Drosophila melanogaster UDP-glucuronosyltransferase (Ugt302K1)

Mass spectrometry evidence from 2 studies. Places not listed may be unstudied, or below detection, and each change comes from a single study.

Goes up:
  POLγ exonuclease-deficient mtDNA mutator vs tamas wild-type control — whole third instar Drosophila melanogaster larvae — 5.7-fold (n=4)
  RpS3 heterozygous mutant vs wild type — wing imaginal discs of third-instar larvae of Drosophila melanogaster — 4-fold (n=3)

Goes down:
  additional heterozygous Xrp1 M2-73 mutation vs RpS3 heterozygous mutant alone — wing imaginal discs of third-instar larvae of Drosophila melanogaster — 3.6-fold (n=3)